Title: Beta-taxilin (Txlnb), Mus musculus

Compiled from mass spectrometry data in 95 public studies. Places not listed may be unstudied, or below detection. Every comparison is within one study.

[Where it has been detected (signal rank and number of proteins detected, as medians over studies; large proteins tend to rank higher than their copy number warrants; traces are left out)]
- diaphragm | #370 of 6100 (1 study)
- right atrium | #410 of 5500 (2 studies, 350 to 470)
- left atrium | #420 of 5300 (2 studies, 350 to 490)
- right ventricle | #500 of 4800 (4 studies, 390 to 770)
- left ventricle | #500 of 4700 (6 studies, 200 to 1000)
- heart left ventricle | #520 of 2900 (7 studies, 290 to 1000)
- heart | #610 of 3500 (34 studies, middle half 490 to 890)
- muscle-tendon junction | #620 of 3400 (1 study)
- heart infarct border zone | #680 of 2900 (1 study)
- muscle | #830 of 3500 (2 studies, 570 to 1100)
- soleus muscle | #930 of 4200 (7 studies, 670 to 1300)
- quadriceps muscle | #870 of 3100 (3 studies, 540 to 1300)
- cardiomyocytes | #700 of 1800 (3 studies, 400 to 890)
- tibialis anterior muscle | #860 of 2500 (2 studies, 860 to 870)
- extensor digitorum longus muscle | #1000 of 3400 (2 studies, 780 to 1300)
- gastrocnemius muscle | #1100 of 3400 (5 studies, 890 to 1200)
- skeletal muscle | #1000 of 3300 (15 studies, middle half 710 to 1100)
- flexor digitorum brevis muscle | #780 of 1700 (1 study)
- rectus femoris muscle | #1100 of 2700 (1 study)
- triceps brachii muscle | #1100 of 2000 (1 study)
- tendon | #1600 of 3600 (1 study)
- cardiac outflow tract | #2400 of 6200 (1 study)
- C2C12 myotubes | #2000 of 3600 (3 studies, 1700 to 2700)
- muscle stem cells | #3600 of 6900 (1 study)
- kidney glomerulus | #5000 of 8800 (1 study)
- lung | #5100 of 8400 (3 studies, 1400 to 6300)
- thoracic aorta | #5200 of 7900 (1 study)

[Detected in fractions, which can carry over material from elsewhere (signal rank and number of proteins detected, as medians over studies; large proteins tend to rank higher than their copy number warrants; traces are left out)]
- skeletal muscle, cytosol | #200 of 1500 (1 study)
- triceps brachii muscle, soluble fraction | #160 of 720 (1 study)
- heart, decellularized extracellular matrix | #340 of 2600 (1 study)
- heart left ventricle, soluble fraction | #440 of 3800 (1 study)
- gastrocnemius muscle, soluble fraction | #570 of 4300 (1 study)
- heart, membranes | #630 of 4900 (1 study)
- skeletal muscle, soluble fraction | #860 of 3100 (1 study)

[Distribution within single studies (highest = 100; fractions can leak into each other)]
- heart 100, skeletal muscle 44

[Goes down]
- T-cadherin siRNA vs control siRNA [C2C12 mouse myotubes]: 2× (n=4)
- COX10 knockout vs wild type [gastrocnemius muscle of adult male mice]: 1.5× (n=3)
- p300/CBP double knockout (day 5) vs wild type [tibialis anterior skeletal muscle of adult mice]: 2.4× (n=3)
- C26 cancer cachexia vs saline-injected control [myofibrillar fraction of gastrocnemius muscle of male CD2F1 mice]: 2.3× (n=6)

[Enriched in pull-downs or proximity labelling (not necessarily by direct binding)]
- CLOCK pull-down vs IgG control, ZT4 [chromatin immunoprecipitates from formaldehyde-crosslinked lung of C57BL/6N mice]: quantified only in CLOCK ZT4 (n=3)

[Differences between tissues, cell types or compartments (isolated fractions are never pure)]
- tendon vs central muscle [soleus muscle of mice, dissected into parts]: 3.4× lower (n=4)
- tendon vs muscle-tendon junction [soleus muscle of mice, dissected into parts]: 3× lower (n=4)